Streptomyces coelicolor SCO5192 (ABC1 atypical kinase-like domain-containing protein)

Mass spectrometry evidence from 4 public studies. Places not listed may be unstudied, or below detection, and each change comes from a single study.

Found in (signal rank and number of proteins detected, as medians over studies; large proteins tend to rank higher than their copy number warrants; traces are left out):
cultured cells — #1000 of 2000 (3 studies, 980 to 1200)

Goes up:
mycelium of Streptomyces coelicolor M1152 from batch fermentations; 65 h vs 33 h after inoculation (after vs before phosphate depletion): 2.3× (n=3)

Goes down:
Streptomyces coelicolor colonies grown on SFM agar; strain 2H1I vs wild type: 1.8× (n=3)
Streptomyces coelicolor colonies grown on SFM agar; strain 9H1A vs wild type: 2.4× (n=3)